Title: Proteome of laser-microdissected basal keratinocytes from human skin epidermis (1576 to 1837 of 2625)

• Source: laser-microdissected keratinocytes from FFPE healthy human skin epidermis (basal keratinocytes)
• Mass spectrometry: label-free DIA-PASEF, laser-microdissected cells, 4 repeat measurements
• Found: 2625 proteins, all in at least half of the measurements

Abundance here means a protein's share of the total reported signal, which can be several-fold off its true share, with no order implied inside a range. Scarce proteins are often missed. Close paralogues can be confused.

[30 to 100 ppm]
Alpha-2-macroglobulin-like protein 1 (A2ML1) [A8K2U0]; Alanyl-tRNA editing protein Aarsd1 (AARSD1) [Q9BTE6]; Active breakpoint cluster region-related protein (ABR) [Q12979]; Costars family protein ABRACL (ABRACL) [Q9P1F3]; Isobutyryl-CoA dehydrogenase, mitochondrial (ACAD8) [Q9UKU7]; Short/branched chain specific acyl-CoA dehydrogenase, mitochondrial (ACADSB) [P45954]; Cytoplasmic aconitate hydratase (ACO1) [P21399]; Acyl-coenzyme A thioesterase 13 (ACOT13) [Q9NPJ3]; Acyl-coenzyme A thioesterase 9, mitochondrial (ACOT9) [Q9Y305]; Peroxisomal acyl-coenzyme A oxidase 1 (ACOX1) [Q15067]; Medium-chain acyl-CoA ligase ACSF2, mitochondrial (ACSF2) [Q96CM8]; Disintegrin and metalloproteinase domain-containing protein 10 (ADAM10) [O14672]; Apoptosis-inducing factor 1, mitochondrial (AIFM1) [O95831]; Adenylate kinase isoenzyme 1 (AK1) [P00568]; Annexin A6 (ANXA6) [P08133]; AP-1 complex subunit mu-1 (AP1M1) [Q9BXS5]; AP-2 complex subunit alpha-1 (AP2A1) [O95782]; ADP-ribosylation factor GTPase-activating protein 2 (ARFGAP2) [Q8N6H7]; Arginase-1 (ARG1) [P05089]; Rho guanine nucleotide exchange factor 12 (ARHGEF12) [Q9NZN5].
Rho guanine nucleotide exchange factor 37 (ARHGEF37) [A1IGU5]; V-type proton ATPase subunit G 1 (ATP6V1G1) [O75348]; Ataxin-3 (ATXN3) [P54252]; Large proline-rich protein BAG6 (BAG6) [P46379]; Pre-mRNA-splicing factor SPF27 (BCAS2) [O75934]; Ribosome biogenesis protein BMS1 homolog (BMS1) [Q14692]; 3'(2'),5'-bisphosphate nucleotidase 1 (BPNT1) [O95861]; Calcyclin-binding protein (CACYBP) [Q9HB71]; Calmodulin-regulated spectrin-associated protein 3 (CAMSAP3) [Q9P1Y5]; Coiled-coil domain-containing protein 124 (CCDC124) [Q96CT7]; CD2-associated protein (CD2AP) [Q9Y5K6]; Cadherin-3 (CDH3) [P22223]; Cadherin EGF LAG seven-pass G-type receptor 1 (CELSR1) [Q9NYQ6]; Cilia- and flagella-associated protein 20 (CFAP20) [Q9Y6A4]; Cytosolic iron-sulfur assembly component 2B (CIAO2B) [Q9Y3D0]; CDGSH iron-sulfur domain-containing protein 1 (CISD1) [Q9NZ45]; CCR4-NOT transcription complex subunit 1 (CNOT1) [A5YKK6]; CCR4-NOT transcription complex subunit 2 (CNOT2) [Q9NZN8]; Cordon-bleu protein-like 1 (COBLL1) [Q53SF7]; Collagen alpha-1(XII) chain (COL12A1) [Q99715].
Procollagen galactosyltransferase 1 (COLGALT1) [Q8NBJ5]; Coatomer subunit gamma-2 (COPG2) [Q9UBF2]; Coronin-1A (CORO1A) [P31146]; Serine/threonine-protein phosphatase CPPED1 (CPPED1) [Q9BRF8]; Rootletin (CROCC) [Q5TZA2]; Cold shock domain-containing protein E1 (CSDE1) [O75534]; Casein kinase II subunit alpha' (CSNK2A2) [P19784]; Cullin-1 (CUL1) [Q13616]; Cullin-2 (CUL2) [Q13617]; Cullin-5 (CUL5) [Q93034]; NADH-cytochrome b5 reductase 2 (CYB5R2) [Q6BCY4]; Drebrin-like protein (DBNL) [Q9UJU6]; DDB1- and CUL4-associated factor 7 (DCAF7) [P61962]; Deoxycytidine kinase (DCK) [P27707]; ATP-dependent RNA helicase DDX18 (DDX18) [Q9NVP1]; Probable ATP-dependent RNA helicase DDX47 (DDX47) [Q9H0S4]; ATP-dependent RNA helicase DDX54 (DDX54) [Q8TDD1]; DENN domain-containing protein 4C (DENND4C) [Q5VZ89]; Dehydrogenase/reductase SDR family member 1 (DHRS1) [Q96LJ7]; Protein diaphanous homolog 1 (DIAPH1) [O60610].
DnaJ homolog subfamily B member 6 (DNAJB6) [O75190]; Dolichol-phosphate mannosyltransferase subunit 1 (DPM1) [O60762]; Dipeptidyl peptidase 2 (DPP7) [Q9UHL4]; Dihydropyrimidinase-related protein 3 (DPYSL3) [Q14195]; Cytoplasmic dynein 1 light intermediate chain 1 (DYNC1LI1) [Q9Y6G9]; Cytoplasmic dynein 1 light intermediate chain 2 (DYNC1LI2) [O43237]; Early endosome antigen 1 (EEA1) [Q15075]; EH domain-containing protein 1 (EHD1) [Q9H4M9]; Translation initiation factor eIF2B subunit epsilon (EIF2B5) [Q13144]; Elongator complex protein 3 (ELP3) [Q9H9T3]; ER membrane protein complex subunit 1 (EMC1) [Q8N766]; Enolase-phosphatase E1 (ENOPH1) [Q9UHY7]; Epidermal growth factor receptor substrate 15-like 1 (EPS15L1) [Q9UBC2]; Endoplasmic reticulum metallopeptidase 1 (ERMP1) [Q7Z2K6]; Persulfide dioxygenase ETHE1, mitochondrial (ETHE1) [O95571]; Exocyst complex component 6B (EXOC6B) [Q9Y2D4]; Junctional adhesion molecule A (F11R) [Q9Y624]; Pre-mRNA 3'-end-processing factor FIP1 (FIP1L1) [Q6UN15]; Filaggrin-2 (FLG2) [Q5D862]; Flotillin-1 (FLOT1) [O75955].
Protein farnesyltransferase/geranylgeranyltransferase type-1 subunit alpha (FNTA) [P49354]; Glycine--tRNA ligase (GARS1) [P41250]; Rab GDP dissociation inhibitor alpha (GDI1) [P31150]; PDZ domain-containing protein GIPC1 (GIPC1) [O14908]; Golgi apparatus protein 1 (GLG1) [Q92896]; Mannose-1-phosphate guanylyltransferase catalytic subunit beta (GMPPB) [Q9Y5P6]; Guanine nucleotide-binding protein G(i) subunit alpha-2 (GNAI2) [P04899]; Glucosamine-6-phosphate deaminase 1 (GNPDA1) [P46926]; Phospholipid hydroperoxide glutathione peroxidase GPX4 (GPX4) [P36969]; Glutamate-rich WD repeat-containing protein 1 (GRWD1) [Q9BQ67]; Glutathione S-transferase kappa 1 (GSTK1) [Q9Y2Q3]; Beta-glucuronidase (GUSB) [P08236]; Haloacid dehalogenase-like hydrolase domain-containing protein 3 (HDHD3) [Q9BSH5]; Hepatocyte growth factor-regulated tyrosine kinase substrate (HGS) [O14964]; HLA class II histocompatibility antigen, DRB1 beta chain (HLA-DRB1) [P01911]; High mobility group protein B3 (HMGB3) [O15347]; Heat shock 70 kDa protein 4L (HSPA4L) [O95757]; Isocitrate dehydrogenase [NAD] subunit beta, mitochondrial (IDH3B) [O43837]; Immunoglobulin superfamily member 8 (IGSF8) [Q969P0]; Protein Red (IK) [Q13123].
Integrator complex subunit 10 (INTS10) [Q9NVR2]; Probable E3 ubiquitin-protein ligase IRF2BPL (IRF2BPL) [Q9H1B7]; Isochorismatase domain-containing protein 2 (ISOC2) [Q96AB3]; Integrin alpha-V (ITGAV) [P06756]; BTB/POZ domain-containing protein KCTD12 (KCTD12) [Q96CX2]; Keratin, type II cytoskeletal 78 (KRT78) [Q8N1N4]; Laminin subunit beta-4 (LAMB4) [A4D0S4]; La-related protein 1 (LARP1) [Q6PKG0]; Delta(14)-sterol reductase LBR (LBR) [Q14739]; L-lactate dehydrogenase B chain (LDHB) [P07195]; Mitochondrial proton/calcium exchanger protein (LETM1) [O95202]; DNA ligase 1 (LIG1) [P18858]; LIM and calponin homology domains-containing protein 1 (LIMCH1) [Q9UPQ0]; Prolow-density lipoprotein receptor-related protein 1 (LRP1) [Q07954]; Leucine-rich repeat flightless-interacting protein 1 (LRRFIP1) [Q32MZ4]; Lymphocyte-specific protein 1 (LSP1) [P33241]; Lanosterol synthase (LSS) [P48449]; Mitogen-activated protein kinase 14 (MAPK14) [Q16539]; Calcium uniporter protein, mitochondrial (MCU) [Q8NE86]; Mitofusin-2 (MFN2) [O95140].
Misshapen-like kinase 1 (MINK1) [Q8N4C8]; Myeloid leukemia factor 2 (MLF2) [Q15773]; Methylmalonyl-CoA mutase, mitochondrial (MMUT) [P22033]; Large ribosomal subunit protein bL12m (MRPL12) [P52815]; Large ribosomal subunit protein bL17m (MRPL17) [Q9NRX2]; Large ribosomal subunit protein mL38 (MRPL38) [Q96DV4]; Large ribosomal subunit protein mL43 (MRPL43) [Q8N983]; Small ribosomal subunit protein mS23 (MRPS23) [Q9Y3D9]; S-methyl-5'-thioadenosine phosphorylase (MTAP) [Q13126]; E3 ubiquitin-protein ligase MYCBP2 (MYCBP2) [O75592]; Myosin-14 (MYH14) [Q7Z406]; Unconventional myosin-XVIIIa (MYO18A) [Q92614]; Alpha-soluble NSF attachment protein (NAPA) [P54920]; Nuclear cap-binding protein subunit 2 (NCBP2) [P52298]; Nuclear receptor coactivator 5 (NCOA5) [Q9HCD5]; NADH dehydrogenase [ubiquinone] 1 beta subcomplex subunit 1 (NDUFB1) [O75438]; NADH dehydrogenase [ubiquinone] 1 beta subcomplex subunit 10 (NDUFB10) [O96000]; NADH dehydrogenase [ubiquinone] iron-sulfur protein 8, mitochondrial (NDUFS8) [O00217]; Negative elongation factor E (NELFE) [P18615]; Nuclear factor NF-kappa-B p105 subunit (NFKB1) [P19838].
NIF3-like protein 1 (NIF3L1) [Q9GZT8]; Protein NipSnap homolog 3A (NIPSNAP3A) [Q9UFN0]; Nucleolar complex protein 2 homolog (NOC2L) [Q9Y3T9]; Nitric oxide synthase 1 (NOS1) [P29475]; Cancer-related nucleoside-triphosphatase (NTPCR) [Q9BSD7]; Nuclear pore complex protein Nup205 (NUP205) [Q92621]; Nuclear pore complex protein Nup50 (NUP50) [Q9UKX7]; Nucleoporin p54 (NUP54) [Q7Z3B4]; Nuclear pore complex protein Nup85 (NUP85) [Q9BW27]; Nuclear pore complex protein Nup88 (NUP88) [Q99567]; Dynamin-like GTPase OPA1, mitochondrial (OPA1) [O60313]; Polyadenylate-binding protein 4 (PABPC4) [Q13310]; Partitioning defective 6 homolog gamma (PARD6G) [Q9BYG4]; Pterin-4-alpha-carbinolamine dehydratase (PCBD1) [P61457]; mRNA (2'-O-methyladenosine-N(6)-)-methyltransferase (PCIF1) [Q9H4Z3]; Serine/threonine-protein phosphatase PGAM5, mitochondrial (PGAM5) [Q96HS1]; Prolactin-inducible protein (PIP) [P12273]; Pirin (PIR) [O00625]; Serine/threonine-protein kinase N2 (PKN2) [Q16513]; 1-phosphatidylinositol 4,5-bisphosphate phosphodiesterase delta-1 (PLCD1) [P51178].
Pleckstrin homology domain-containing family A member 1 (PLEKHA1) [Q9HB21]; Pleiotropic regulator 1 (PLRG1) [O43660]; Mitochondrial-processing peptidase subunit beta (PMPCB) [O75439]; Polyribonucleotide nucleotidyltransferase 1, mitochondrial (PNPT1) [Q8TCS8]; DNA-directed RNA polymerases I, II, and III subunit RPABC1 (POLR2E) [P19388]; Phosphopantothenate--cysteine ligase (PPCS) [Q9HAB8]; Liprin-beta-2 (PPFIBP2) [Q8ND30]; Protein phosphatase methylesterase 1 (PPME1) [Q9Y570]; Serine/threonine-protein phosphatase PP1-beta catalytic subunit (PPP1CB) [P62140]; Phostensin (PPP1R18) [Q6NYC8]; Polyglutamine-binding protein 1 (PQBP1) [O60828]; Interferon-inducible double-stranded RNA-dependent protein kinase activator A (PRKRA) [O75569]; Prominin-2 (PROM2) [Q8N271]; Pre-mRNA-splicing factor 38B (PRPF38B) [Q5VTL8]; Polypyrimidine tract-binding protein 3 (PTBP3) [O95758]; Serine/threonine-protein phosphatase 2A activator (PTPA) [Q15257]; Tyrosine-protein phosphatase non-receptor type 11 (PTPN11) [Q06124]; Receptor-type tyrosine-protein phosphatase alpha (PTPRA) [P18433]; Receptor-type tyrosine-protein phosphatase F (PTPRF) [P10586]; Periodic tryptophan protein 2 homolog (PWP2) [Q15269].
Ras-related protein Rab-27B (RAB27B) [O00194]; Ras-related protein Rab-3D (RAB3D) [O95716]; Double-strand-break repair protein rad21 homolog (RAD21) [O60216]; RNA-binding protein 15 (RBM15) [Q96T37]; RNA-binding protein 42 (RBM42) [Q9BTD8]; Oligoribonuclease, mitochondrial (REXO2) [Q9Y3B8]; Replication factor C subunit 4 (RFC4) [P35249]; GTP-binding protein Rheb (RHEB) [Q15382]; Mitochondrial Rho GTPase 1 (RHOT1) [Q8IXI2]; Mitochondrial Rho GTPase 2 (RHOT2) [Q8IXI1]; Ras and Rab interactor 1 (RIN1) [Q13671]; Regulation of nuclear pre-mRNA domain-containing protein 1A (RPRD1A) [Q96P16]; Ribosomal protein S6 kinase alpha-4 (RPS6KA4) [O75676]; Ribosome-binding protein 1 (RRBP1) [Q9P2E9]; RNA polymerase-associated protein RTF1 homolog (RTF1) [Q92541]; RUN and FYVE domain-containing protein 1 (RUFY1) [Q96T51]; Retinoic acid receptor RXR-alpha (RXRA) [P19793]; SAP30-binding protein (SAP30BP) [Q9UHR5]; Specifically androgen-regulated gene protein (SARG) [Q9BW04]; Scinderin (SCIN) [Q9Y6U3].
Sterol carrier protein 2 (SCP2) [P22307]; Epidermal retinol dehydrogenase 2 (SDR16C5) [Q8N3Y7]; Protein transport protein Sec16A (SEC16A) [O15027]; Protein transport protein Sec23B (SEC23B) [Q15437]; Protein transport protein Sec61 subunit alpha isoform 1 (SEC61A1) [P61619]; Serpin B12 (SERPINB12) [Q96P63]; Sideroflexin-3 (SFXN3) [Q9BWM7]; Endophilin-B1 (SH3GLB1) [Q9Y371]; SH3 and PX domain-containing protein 2B (SH3PXD2B) [A1X283]; Shootin-1 (SHTN1) [A0MZ66]; Superkiller complex protein 8 (SKIC8) [Q9GZS3]; ADP/ATP translocase 1 (SLC25A4) [P12235]; Long-chain fatty acid transport protein 1 (SLC27A1) [Q6PCB7]; SWI/SNF-related matrix-associated actin-dependent regulator of chromatin subfamily E member 1 (SMARCE1) [Q969G3]; Sorting nexin-1 (SNX1) [Q13596]; Vinexin (SORBS3) [O60504]; C-Jun-amino-terminal kinase-interacting protein 4 (SPAG9) [O60271]; Signal peptidase complex subunit 2 (SPCS2) [Q15005]; Kunitz-type protease inhibitor 1 (SPINT1) [O43278]; Signal recognition particle subunit SRP54 (SRP54) [P61011].
Serine/arginine-rich splicing factor 11 (SRSF11) [Q05519]; Signal transducer and activator of transcription 1-alpha/beta (STAT1) [P42224]; Stromal interaction molecule 1 (STIM1) [Q13586]; Dolichyl-diphosphooligosaccharide--protein glycosyltransferase subunit STT3B (STT3B) [Q8TCJ2]; Syntaxin-binding protein 3 (STXBP3) [O00186]; Succinate--CoA ligase [ADP/GDP-forming] subunit alpha, mitochondrial (SUCLG1) [P53597]; Succinate--CoA ligase [GDP-forming] subunit beta, mitochondrial (SUCLG2) [Q96I99]; Protein SGT1 homolog (SUGT1) [Q9Y2Z0]; Nesprin-1 (SYNE1) [Q8NF91]; Antigen peptide transporter 1 (TAP1) [Q03518]; TBC1 domain family member 15 (TBC1D15) [Q8TC07]; TBC1 domain family member 4 (TBC1D4) [O60343]; Transcription factor AP-2 gamma (TFAP2C) [Q92754]; Thimet oligopeptidase (THOP1) [P52888]; Mitochondrial import inner membrane translocase subunit Tim13 (TIMM13) [Q9Y5L4]; TIP41-like protein (TIPRL) [O75663]; Transmembrane protein 201 (TMEM201) [Q5SNT2]; Tripeptidyl-peptidase 2 (TPP2) [P29144]; Translationally-controlled tumor protein (TPT1) [P13693]; Trafficking protein particle complex subunit 5 (TRAPPC5) [Q8IUR0].
E3 ubiquitin-protein ligase TRIM47 (TRIM47) [Q96LD4]; Thioredoxin domain-containing protein 5 (TXNDC5) [Q8NBS9]; Ubiquitin-like modifier-activating enzyme 6 (UBA6) [A0AVT1]; Ubiquitin-conjugating enzyme E2 E1 (UBE2E1/UBE2E3/UBE2E2) [P51965]; Ubiquitin-conjugating enzyme E2 L3 (UBE2L3) [P68036]; Ubiquitin carboxyl-terminal hydrolase isozyme L5 (UCHL5) [Q9Y5K5]; Ubiquitin-fold modifier-conjugating enzyme 1 (UFC1) [Q9Y3C8]; UDP-glucose:glycoprotein glucosyltransferase 1 (UGGT1) [Q9NYU2]; Something about silencing protein 10 (UTP3) [Q9NQZ2]; Vesicle-associated membrane protein 2 (VAMP2/VAMP3) [P63027]; Non-selective voltage-gated ion channel VDAC3 (VDAC3) [Q9Y277]; Vacuolar protein sorting-associated protein 26B (VPS26B) [Q4G0F5]; Vacuolar protein sorting-associated protein 4A (VPS4A) [Q9UN37]; Putative WAS protein family homolog 3 (WASH3P/WASH2P) [C4AMC7]; WW domain-binding protein 11 (WBP11) [Q9Y2W2]; WD repeat-containing protein 75 (WDR75) [Q8IWA0]; Pre-mRNA-splicing factor SYF1 (XAB2) [Q9HCS7]; DNA repair protein complementing XP-C cells (XPC) [Q01831]; Exportin-T (XPOT) [O43592]; Y-box-binding protein 1 (YBX1) [P67809].
Zinc finger CCCH domain-containing protein 11A (ZC3H11A) [O75152]; Zinc finger CCCH-type antiviral protein 1 (ZC3HAV1) [Q7Z2W4].